**ZCRB1 – Zinc finger CCHC-type and RNA-binding motif-containing protein 1, Homo sapiens**

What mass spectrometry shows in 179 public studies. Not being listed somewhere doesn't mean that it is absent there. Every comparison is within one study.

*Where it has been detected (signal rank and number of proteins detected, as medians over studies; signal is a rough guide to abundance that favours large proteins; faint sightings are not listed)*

Flp-In 293 cells	rank 2600 of 7700 (1 study)
AMO-1 cells	rank 2400 of 5300 (1 study)
SK-N-BE(2) cells	rank 2900 of 7600 (1 study)
Ishikawa cells	rank 2800 of 6800 (1 study)
neurons	rank 2600 of 5800 (1 study)
gastric cancer cell lines	rank 3100 of 7500 (1 study)
HCC1937 cells	rank 2300 of 4100 (1 study)
T-ALL cells	rank 3300 of 7500 (1 study)
NLF cells	rank 2300 of 3600 (1 study)
skin tumor	rank 3200 of 6500 (1 study)
SK-N-BE(2)-C cells	rank 2700 of 4700 (1 study)
LNCaP cells	rank 3700 of 8800 (1 study)
T47D cells	rank 2900 of 5300 (2 studies, 1500 to 4200)
A431 cells	rank 3500 of 8000 (2 studies, 3000 to 4100)
double-positive cells	rank 3000 of 5800 (1 study)
Kasumi-1 cells	rank 2700 of 4500 (1 study)
SW620 cells	rank 3000 of 5700 (2 studies, 2300 to 3700)
HEL cells	rank 3000 of 5500 (1 study)
Merkel cell carcinoma xenograft tumor (Homo sapiens with Mus musculus)	rank 4200 of 11000 (1 study)
HMy2.C1R cells	rank 3600 of 7700 (1 study)
Caco-2 cells	rank 3500 of 7400 (1 study)
neural progenitor cells	rank 3300 of 6700 (2 studies, 2400 to 4300)
SW480 cells	rank 3600 of 7900 (3 studies, 3600 to 4700)
telencephalic organoids	rank 3200 of 5900 (1 study)
iPSC-derived cardiomyocytes	rank 3900 of 8600 (2 studies, 3500 to 4200)
Caco-2 cells (Homo sapiens with Severe acute respiratory syndrome coronavirus 2)	rank 3600 of 7400 (1 study)
U937 cells	rank 3600 of 7300 (1 study)
prostate cancer cells	rank 4200 of 9600 (1 study)
PC-3 cells	rank 3700 of 7600 (3 studies, 3700 to 4000)
Jurkat cells	rank 3700 of 7500 (6 studies, 2200 to 5000)
MV4-11 cells	rank 3700 of 7400 (3 studies, 2800 to 6200)
lymphoma cell lines	rank 4300 of 9100 (1 study)
cholangiocytes	rank 3900 of 7500 (1 study)
prostate cancer organoids	rank 3800 of 7100 (1 study)
Calu-3 cells	rank 3900 of 7400 (1 study)
MelJuSo cells	rank 3800 of 6700 (1 study)
NCI-H660 cells	rank 4500 of 9500 (1 study)
CD8+ CAR-T cells	rank 3700 of 6400 (1 study)
SK-MEL-147 cells	rank 4200 of 8000 (1 study)
22Rv1 cells	rank 3400 of 5100 (3 studies, 2800 to 4500)
THP-1 cells	rank 3900 of 6600 (2 studies, 3600 to 4200)
Calu-3 cells (Homo sapiens with Severe acute respiratory syndrome coronavirus 2)	rank 4100 of 7400 (1 study)
HCT116 cells	rank 4000 of 7100 (8 studies, middle half 3800 to 4300)
leukemic stem/progenitor cells	rank 4300 of 7800 (1 study)
Flp-In T-REx 293 cells	rank 4400 of 8300 (1 study)
Ramos cells	rank 3700 of 5700 (2 studies, 2800 to 4500)
HEK293 Flp-In cells	rank 4500 of 8400 (1 study)
AML cells	rank 4000 of 6600 (1 study)
DLD-1 cells	rank 4800 of 9300 (2 studies, 4700 to 4900)
mobilized peripheral blood CD34+ cells	rank 4600 of 8300 (1 study)
Huh7 cells (Homo sapiens with MERS coronavirus)	rank 4200 of 6900 (1 study)
MIA PaCa-2 cells	rank 4200 of 7000 (3 studies, 3500 to 4700)
KYSE-270 cells	rank 4600 of 8300 (1 study)
T-REx-293 cells	rank 4800 of 8900 (1 study)
HMC3 cells	rank 4500 of 8100 (2 studies, 4500 to 4600)
EA.hy926 cells	rank 4500 of 7900 (2 studies)
HEK293T cells	rank 4200 of 7000 (11 studies, middle half 3600 to 5200)
NCI-H2030 cells	rank 4500 of 7900 (1 study)
HAP1 cells	rank 4400 of 7600 (5 studies, 2900 to 5600)
HEK293 cells	rank 4500 of 7700 (13 studies, middle half 4300 to 5200)
SK-MEL-2 cells	rank 4600 of 8000 (1 study)
NCI-H1975 cells	rank 4600 of 7900 (1 study)
Ewing sarcoma cells	rank 4400 of 7300 (1 study)
Huh7 cells	rank 4500 of 7600 (3 studies, 3800 to 5300)
Huh7 cells (Homo sapiens with Severe acute respiratory syndrome coronavirus 2)	rank 4500 of 7600 (1 study)
embryonic stem cells	rank 5000 of 9300 (2 studies, 4800 to 5200)
CD4+ T cells	rank 4500 of 7700 (1 study)
293T cells (Homo sapiens with Severe acute respiratory syndrome coronavirus 2)	rank 4500 of 7600 (1 study)
A375 cells	rank 4800 of 8600 (2 studies, 4300 to 5300)
293T cells	rank 4600 of 7600 (1 study)
LPS141 cells	rank 4300 of 6600 (1 study)
A2780 cells	rank 4600 of 7600 (2 studies, 4400 to 4700)
MD55A3 cells	rank 4600 of 7700 (1 study)
A549 cells	rank 4800 of 8100 (5 studies, 3800 to 5600)
SW1463 cells	rank 4900 of 8600 (1 study)
dermal fibroblasts	rank 4000 of 5900 (1 study)
BLM cells	rank 4700 of 7700 (1 study)
RKO cells	rank 4400 of 7000 (1 study)
OVCAR-8 cells	rank 4300 of 6600 (1 study)
induced pluripotent stem cells	rank 5200 of 9600 (3 studies, 4300 to 6000)
PANC-1 cells	rank 4900 of 8200 (2 studies, 4000 to 5800)
microglia	rank 4600 of 7200 (1 study)
LP-1 cells	rank 4900 of 8100 (1 study)
K562 cells	rank 4800 of 7600 (6 studies, 4000 to 5200)
glioblastoma cells	rank 4700 of 7200 (1 study)
OECM-1 cells	rank 4500 of 6700 (1 study)
LNCaP AI cells	rank 4600 of 6700 (1 study)
renal proximal tubular epithelial cells (Homo sapiens with BK polyomavirus)	rank 4500 of 6400 (1 study)
HT-29 cells	rank 5200 of 8600 (2 studies, 4800 to 5600)
U2OS cells	rank 4700 of 7000 (4 studies, 3100 to 5000)
embryoid bodies	rank 5500 of 9500 (1 study)
OPM-2 cells	rank 5100 of 8100 (1 study)
EBC-1 cells	rank 4800 of 7100 (1 study)
N/TERT-1 keratinocytes	rank 4700 of 6900 (1 study)
jejunal enteroids	rank 4700 of 6700 (1 study)
metastatic pancreatic ductal adenocarcinoma tumor	rank 4800 of 7000 (1 study)
GSC456 glioblastoma stem cells	rank 4800 of 7000 (1 study)
SH-SY5Y cells	rank 5600 of 9400 (5 studies, 3800 to 6500)
MCF-7 cells	rank 5200 of 7900 (6 studies, 2500 to 6000)
SNU-C5 cells	rank 5200 of 8000 (1 study)
MEG-01 cells	rank 5200 of 7400 (1 study)
SNU-C5 cells (Homo sapiens with Escherichia coli)	rank 5700 of 9100 (1 study)
COR-L24 cells	rank 5600 of 8500 (1 study)
foreskin fibroblasts	rank 5800 of 9000 (1 study)
MDA-MB-231 cells	rank 6000 of 9400 (3 studies, 5300 to 6000)
HepG2 cells	rank 5600 of 8200 (3 studies, 2700 to 5800)
lung endothelial cells	rank 5800 of 8500 (1 study)
iPSC-derived macrophages	rank 6000 of 9100 (1 study)
HT-1080 cells	rank 6000 of 8900 (1 study)
PSN1 cells	rank 6100 of 8900 (1 study)
iPSC-derived dopaminergic neurons	rank 6100 of 8800 (1 study)
colorectal tumor	rank 6800 of 10000 (1 study)
MDA-MB-468 cells	rank 7200 of 11000 (1 study)

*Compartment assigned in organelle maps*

nucleus	U2OS cells, NCI-H1568 cells, NCI-H1975 cells, NCI-H2009 cells, NCI-H727 cells, Flp-In 293 cells, SGBS preadipocytes, iNeurons
high-density nucleosol, including ribosome	HCC827 cells, MCF7 cells, NCI-H322 cells, U251 cells

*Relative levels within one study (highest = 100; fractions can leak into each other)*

T47D cells 100, SUM149PT cells 84, HCC1143 cells 74, CAL-51 cells 72, down to HCC38 cells 47
embryoid bodies 100, embryonic stem cells 89, foreskin fibroblasts 58
LPS141 cells 100, A431 cells 95, K562 cells 87, SK-MEL-147 cells 85, down to MCF7 cells 45
fractions of HEK293T cells: microsomes 100, whole 29, SEC61b-positive ER membrane vesicles 10

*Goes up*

human 22Rv1 prostate cancer cells vs human RWPE-1 benign prostate epithelial cells; 22Rv1 prostate cancer cells vs benign RWPE-1 cells, both in MEM: 1.8x (n=3)
cultured human cells (FamB set); Torin vs DMSO: 1.4x (n=4)
embryoid bodies differentiated from human hi12 iPSCs vs human hi12 induced pluripotent stem cells; embryoid bodies vs iPSCs: 1.6x (n=3)
laser-microdissected epithelial cells from human fallopian tube lesions and high-grade serous carcinoma; invasive carcinoma vs FOXJ1-negative epithelium: 1.5x (n=6)
human FreeStyle 293-F (HEK293) suspension cells; AAV5 triple transfection (72 h) vs mock transfection: 1.7x (n=3)
human induced pluripotent stem cells 201B7 vs human dermal fibroblasts HDF1388 in culture; iPSC 201B7 vs parental dermal fibroblasts: 5.5x (n=3)
human NGN3-inducible iPSC-derived neurons (NGN3m line) differentiated in culture; day 3 vs day 0 of doxycycline-induced NGN3 differentiation: 2.6x (n=3)
human K029A melanoma cells; chronic BRAF-inhibitor resistant vs parental, both DMSO-treated: 1.3x (n=3)
early-stage non-small cell lung cancer tumours; large cell neuroendocrine carcinoma vs adenocarcinoma: 1.4x (n=10)
human induced pluripotent stem cell-derived retinal pigment epithelium monolayers; 48 h after enzymatic dissociation vs undissociated monolayer: 1.4x (n=3)
human U-2 OS osteosarcoma cells; 32 °C vs 37 °C in non-silencing control cells: quantified only in control 32 °C (n=4)
chromatin fraction of human U2OS cells; H2O2 (60 min) vs untreated: 2.3x (n=4)

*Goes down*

human A549-ACE2 cells; SARS-CoV-2 infection (24 h) vs uninfected: 1.3x (n=2)
human H9 embryonic stem cells grown on Matrigel after passage on mouse feeder fibroblasts; DAP5 shRNA knockdown vs non-targeting shRNA: 1.8x (n=4)
human HEK293 cells; ATP5F1B knockout vs wild type: 1.8x (n=3)
human HEK293 wild-type cells; hypoxia (1% O2, 1 week) vs normoxia (21% O2): 1.7x (n=3)
human HFFF-TERT telomerase-immortalised foreskin fibroblasts; MVA infection with cytosine arabinoside (18 h) vs mock-infected: 1.5x (n=2)
total lysate of human IMR90 lung fibroblasts; replicative senescent vs proliferative: 1.6x (n=4)
human hiPSC-derived Ngn2-induced neurons vs human hiPSCs; Ngn2-induced neurons (18 days) vs hiPSCs: 11x (n=2)
human iPSC-derived cells carrying doxycycline-inducible NGN2, cultured feeder-free; day 14 of neuronal induction vs undifferentiated iPSCs: quantified only in iPSC (n=3)
human iPSC-derived cardiomyocytes; day 60 vs day 5 of maturation, wild type: quantified only in WT day 5 (n=3)
human NGN3-inducible iPSC-derived neurons (NGN3m line) differentiated in culture; day 5 vs day 3 of doxycycline-induced NGN3 differentiation: 1.8x (n=3)
human Ff-I01 iPSCs differentiated into hepatocyte-like cells in 2D culture; day 13 of differentiation vs day 0 iPSCs: 1.9x (n=3)
human Ff-I01 iPSCs differentiated into hepatocyte-like cells in 2D culture; day 17 of differentiation vs day 0 iPSCs: 2.4x (n=2)
human Ff-I01 iPSCs differentiated into hepatocyte-like cells in 2D culture; day 21 of differentiation vs day 0 iPSCs: 2.6x (n=3)
human LNCaP cells; compound T (48 h) vs DMSO: 1.6x (n=3)
human OV231 ovarian cancer cells; wheldone (1 µM, 24 h) vs DMSO: 1.6x (n=3)
pancreatic cells differentiated in vitro from human embryonic stem cell line HUES8; day 59 duct-like organoids vs day 13 pancreatic progenitors: 1.3x (n=3)
human ReNcell neural stem cells differentiated into neurons; day 8 vs day 0 of neuronal induction, 2D culture: 1.4x (n=2)
human ReNcell neural stem cells differentiated into neurons; day 18 vs day 0 of neuronal induction, 3D culture: 1.4x (n=2)
in vitro differentiated human SGBS adipocytes; 10 µM TBBPA vs DMSO (8 days): 1.9x (n=4)
human SK-N-BE2 neuroblastoma cells; VZV infection (48 h) vs uninfected: 1.5x (n=12)

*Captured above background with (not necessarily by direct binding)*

anti-FLAG pull-downs from human HEK293T cells; Flag-YTHDC1 pull-down vs empty vector pull-down: 4x (n=3)

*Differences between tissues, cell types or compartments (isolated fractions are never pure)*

Homo sapiens CD4+ T cells; nucleus vs cytosol, resting cells: 2.5x higher (n=3)
Homo sapiens cultured cells; nucleus vs cytoplasm in mock-infected cells: 15x higher (n=4)
Homo sapiens; foreskin fibroblasts vs H9 embryonic stem cells: 1.5x lower (n=3)
Homo sapiens foreskin fibroblasts; nuclear vs cytoplasmic fraction, mock-infected: 7.5x higher (n=3)
Homo sapiens HEK293F cells; nuclear fraction vs cytoplasmic fraction: 3.7x higher (n=4)
human HEK293T cells expressing cleavable epitope-tagged SEC61b; microsomes vs cell lysate: 3.4x higher (n=3)
human neural stem cells; nucleus vs whole cell input: 1.8x higher (n=4)
human neural stem cells; nucleus vs cytosol: 1.7x higher (n=4)

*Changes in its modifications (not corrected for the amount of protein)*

S155 phosphorylation (Q8TBF4): differentiated human SGBS adipocytes at day 12; 2 µM rosiglitazone vs solvent control: 2.1x higher (n=4)